# Mus musculus Scara3 (Scavenger receptor class A member 3)

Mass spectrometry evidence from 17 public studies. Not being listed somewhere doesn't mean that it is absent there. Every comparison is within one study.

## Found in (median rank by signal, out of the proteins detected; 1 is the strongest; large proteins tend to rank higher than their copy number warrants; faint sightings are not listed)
- nucleus pulposus; no. 1000 of 4300 (1 study)
- tendon; no. 1500 of 3600 (1 study)
- thoracic aorta; no. 2200 of 7900 (1 study)
- aortic arch; no. 1100 of 1700 (1 study)
- E0771 cells; no. 2700 of 6000 (1 study)
- subcutaneous adipose tissue; no. 3300 of 8700 (1 study)
- visceral adipose tissue; no. 3300 of 8700 (1 study)
- embryonic fibroblasts; no. 4300 of 9000 (1 study)
- aorta; no. 3200 of 4800 (1 study)
- paw skin; no. 4000 of 6900 (2 studies, 3200 to 4800)
- sciatic nerve; no. 4800 of 7100 (2 studies, 4700 to 4900)
- fibroblasts; no. 5200 of 7900 (1 study)
- dorsal root ganglion; no. 5600 of 8800 (2 studies, 5300 to 5800)

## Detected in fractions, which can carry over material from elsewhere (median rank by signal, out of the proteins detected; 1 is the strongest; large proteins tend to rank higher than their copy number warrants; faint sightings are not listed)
- tail tendon, soluble fraction; no. 500 of 2600 (1 study)

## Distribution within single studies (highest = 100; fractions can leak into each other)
- paw skin 100, dorsal root ganglion 47, sciatic nerve 38
- fractions of 4T1 cells: motile vesicles 100, blebbisomes 21, 2800 g pellet 20, large extracellular vesicles 7

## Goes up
- high-fat diet vs normal chow diet — aorta arch of adult male Ldlr-/- mice — 2.3-fold (n=5)
- smooth muscle-specific LRP1 knockout vs wild type — superior mesenteric artery of 14-week-old mice — quantified only in LRP1 knockout (n=4)

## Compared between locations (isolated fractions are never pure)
- MoVes vs small EVs — extracellular vesicles from mouse 4T1 breast cancer cells — quantified only in MoVes (n=3)
- MoVes vs large EVs — extracellular vesicles from mouse 4T1 breast cancer cells — 12-fold higher (n=3)
- tendon vs central muscle — soleus muscle of mice, dissected into parts — quantified only in tendon (n=4)
- tendon vs muscle-tendon junction — soleus muscle of mice, dissected into parts — quantified only in tendon (n=4)